Title: Homo sapiens CCAAT/enhancer-binding protein delta (CEBPD)

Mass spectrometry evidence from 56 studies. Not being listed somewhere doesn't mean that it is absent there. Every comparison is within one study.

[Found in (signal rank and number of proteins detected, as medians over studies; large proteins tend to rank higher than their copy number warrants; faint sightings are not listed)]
- OCI-AML3 cells  rank 1700 of 4300 (1 study)
- OCI-AML2 cells  rank 2500 of 5200 (2 studies, 2000 to 3000)
- DKFZ-BT66 cells  rank 2800 of 5700 (1 study)
- blood neutrophils  rank 2300 of 4000 (1 study)
- skin organoid epidermis  rank 3200 of 7100 (1 study)
- soleus muscle  rank 3100 of 5800 (1 study)
- SUM159PT cells  rank 3300 of 6400 (1 study)
- THP-1 cells  rank 3300 of 6100 (4 studies, 2200 to 3800)
- mesenchymal stem cells  rank 3500 of 6800 (1 study)
- N/TERT-1 keratinocytes  rank 3800 of 6900 (1 study)
- iPSC-derived macrophages  rank 4400 of 9100 (1 study)
- dermal fibroblasts  rank 3700 of 6400 (3 studies, 3400 to 4100)
- pericytes (Homo sapiens with Severe acute respiratory syndrome coronavirus 2)  rank 3800 of 6500 (1 study)
- DKFZ-BT40 cells  rank 3600 of 5600 (1 study)
- peripheral blood AML blasts  rank 3600 of 5500 (1 study)
- skin fibroblasts  rank 4000 of 6500 (2 studies, 2800 to 5200)
- peripheral blood leukemia cells  rank 3700 of 5500 (1 study)
- pericytes (Homo sapiens with Human immunodeficiency virus 1 with Severe acute respiratory syndrome coronavirus 2)  rank 4000 of 6500 (1 study)
- A549 cells  rank 4700 of 8600 (2 studies, 3900 to 5400)
- OCI-AML5 cells  rank 3900 of 5900 (1 study)
- MCF10A cells  rank 4300 of 7200 (3 studies, 3900 to 5500)
- SIG-M5 cells  rank 3800 of 5800 (1 study)
- A431 cells  rank 4500 of 8000 (2 studies, 3500 to 5500)
- EBC-1 cells  rank 4400 of 7100 (1 study)
- cervical squamous cell carcinoma cells  rank 4300 of 6300 (1 study)
- lung adenocarcinoma cells  rank 4600 of 7100 (2 studies, 3500 to 5700)
- BT-549 cells  rank 5100 of 7500 (1 study)
- cholangiocytes  rank 5200 of 7500 (1 study)
- NCI-H2030 cells  rank 5400 of 7900 (1 study)

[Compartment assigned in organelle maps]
- nucleus  NCI-H1568 cells, NCI-H2009 cells

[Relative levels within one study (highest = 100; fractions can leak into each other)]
- upper aerodigestive tract cancer cell lines 100, thyroid cancer cells 61, pleura cancer cell lines 60, kidney cancer cell lines 52, down to large intestine cancer cell lines 20
- BT-549 cells 100, HCC1187 cells 58, HCC70 cells 49, HCC1937 cells 28, down to LCC2 cells 13
- OCI-AML2 cells 100, OCI-AML5 cells 53, SIG-M5 cells 51, Mono-Mac-6 cells 40, down to MV4-11 cells 12

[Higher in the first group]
- nsp15 H235A EndoU mutant vs wild-type SARS-CoV-2 (72 h) — human stem cell-derived lung alveolar type II epithelial cells — 2.1× (n=3)
- nsp15 K290A EndoU mutant vs wild-type SARS-CoV-2 (72 h) — human stem cell-derived lung alveolar type II epithelial cells — 2.4× (n=3)
- embryoid body differentiation vs undifferentiated stem cells — embryoid bodies differentiated from human HS980 embryonic stem cells vs human HS980 embryonic stem cells — 2.2× (n=3)
- Sendai virus infection vs uninfected — subcellular fractions of human fibroblast cells — 2× (n=3)
- diclofenac plus interleukin-6 vs interleukin-6 alone — human HepG2 hepatoma cells — 1.7× (n=3)
- MG132 (from 2 h after infection) vs no MG132, in vaccinia virus infection at 12 h — human HFFF-TERT fibroblasts — 2.2× (n=3)
- MVA infection with cytosine arabinoside (18 h) vs mock-infected — human HFFF-TERT telomerase-immortalised foreskin fibroblasts — 1.9× (n=2)
- heat-inactivated MVA (18 h) vs mock-infected — human HFFF-TERT telomerase-immortalised foreskin fibroblasts — 4.6× (n=2)
- interferon gamma vs untreated — cultured human umbilical vein endothelial cells — 5.7× (n=3)
- Inflachromene (5 days) vs untreated — proliferative early-passage human IMR90 lung fibroblasts — 2.5× (n=3)
- DMAG-17 (3 days) vs untreated — proliferative early-passage human IMR90 lung fibroblasts — 3.2× (n=3)
- 8 uM Bortezomib (4 h) vs untreated, proliferative cells — human IMR90 lung fibroblasts — 1.9× (n=4)
- 8 uM Bortezomib (4 h) vs untreated, senescent cells — human IMR90 lung fibroblasts — 1.9× (n=4)
- LPS and flagellin (3 h) vs untreated — preterm infant-derived intestinal epithelial organoid monolayers — 2.9× (n=30)
- co-culture with MDA-MB-231 cells (24 h, Transwell) vs culture alone — human MCF7 breast cancer cells — 1.5× (n=3)
- day 2 vs day 0 of adipogenic induction, no inhibitor — human mesenchymal stem cells during induced adipogenic differentiation — 6× (n=3)
- sotorasib (3 days) vs DMSO — human pancreatic ductal adenocarcinoma cells — 3.1× (n=3)
- sotorasib (5 days) vs DMSO — human pancreatic ductal adenocarcinoma cells — 1.9× (n=3)
- heat-inactivated MVA (12 h) vs mock-infected (12 h) — PMA-differentiated human THP-1 macrophages — 2.7× (n=2)

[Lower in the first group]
- acetaminophen plus interleukin-6 vs interleukin-6 alone — human HepG2 hepatoma cells — 2.3× (n=3)
- acetaminophen vs DMSO vehicle — human HepG2 hepatoma cells — 1.8× (n=3)
- iPSC 201B7 vs parental dermal fibroblasts — human induced pluripotent stem cells 201B7 vs human dermal fibroblasts HDF1388 in culture — quantified only in Fibroblasts (n=3)
- pro-fibrotic conditions (no bFGF, higher seeding density) vs control (bFGF) — decellularized extracellular matrix deposited by iPSC-derived cardiac fibroblasts — quantified only in Control (n=3)
- doxycycline-induced expanded PABPN1 (Ala16) vs vehicle — soluble nuclear fraction of human MB135 myoblasts with inducible PABPN1 Ala16 — 1.9× (n=3)
- CDS2 knockout vs control sgRNA — human NCI-H2030 lung cancer cells — 2.1× (n=4)
- interleukin-6 plus diclofenac vs interleukin-6 alone (6 h) — primary human hepatocytes in culture — 4.3× (n=3)
- MVA infection (4 h) vs mock-infected (4 h) — PMA-differentiated human THP-1 macrophages — 2.1× (n=2)
- MVA infection (12 h) vs mock-infected (12 h) — PMA-differentiated human THP-1 macrophages — 2× (n=2)
- MVA infection with cytosine arabinoside (12 h) vs mock-infected (12 h) — PMA-differentiated human THP-1 macrophages — 1.6× (n=2)
- PMA-differentiated M0 macrophages vs undifferentiated THP-1 monocytes — PMA-differentiated human THP-1 macrophages vs human THP-1 cells — quantified only in THP-1 monocytes (n=3)

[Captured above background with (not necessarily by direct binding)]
- anti-SND1 pull-down vs IgG, uninfected cells — co-immunoprecipitations from human A549-ACE2 cells — 3.3× (n=2)
- anti-SND1 pull-down vs IgG, SARS-CoV-2 infected cells — co-immunoprecipitations from human A549-ACE2 cells — 2.3× (n=2)
- C/EBPα p42-BirA vs BirA alone — neutravidin pull-downs of biotinylated proteins from human NB4 cells expressing BirA ligase — 24× (n=8)
- C/EBPα p30-BirA vs BirA alone — neutravidin pull-downs of biotinylated proteins from human NB4 cells expressing BirA ligase — 27× (n=4)

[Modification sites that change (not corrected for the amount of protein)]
- S191 phosphorylation (P49716): hypoxia and glucose deprivation vs normoxia and glucose-replete — human 5637 bladder cancer cells — quantified only in 5637 normoxia (n=3)
- S191 phosphorylation (P49716): hydrocortisone (2.75 µM, 48 h) vs vehicle — human H1944 lung adenocarcinoma cells grown after hormone deprivation — 2.6× higher (n=3)
- S191 phosphorylation (P49716): PPP1R9B knockout vs parental cells — human MDA-MB-231 breast cancer cells — 7.8× lower (n=3)
- S191 phosphorylation (P49716): LB-100 (4 µM, 12 h) vs untreated — human SW-480 colorectal adenocarcinoma cells — 1.9× lower (n=4)
- S256 phosphorylation (P49716): 10% serum (10 min) vs untreated — human cardiac myocytes (HCM) in culture — 1.9× lower (n=4)